nuoD, NADH-quinone oxidoreductase subunit D, Francisella tularensis

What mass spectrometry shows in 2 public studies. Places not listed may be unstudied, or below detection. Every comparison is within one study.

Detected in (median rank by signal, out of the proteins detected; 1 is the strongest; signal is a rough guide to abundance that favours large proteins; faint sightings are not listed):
cultured cells: no. 130 of 1300 (1 study)

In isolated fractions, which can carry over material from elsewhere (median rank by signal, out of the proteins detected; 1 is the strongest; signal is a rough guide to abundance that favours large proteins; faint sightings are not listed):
cultured cells, membranes: no. 47 of 1100 (1 study)

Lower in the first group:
lpxD1 null mutant vs wild type, both at 21 °C — membrane-enriched fraction of Francisella tularensis subsp. novicida U112 cultures — 1.7-fold (n=3)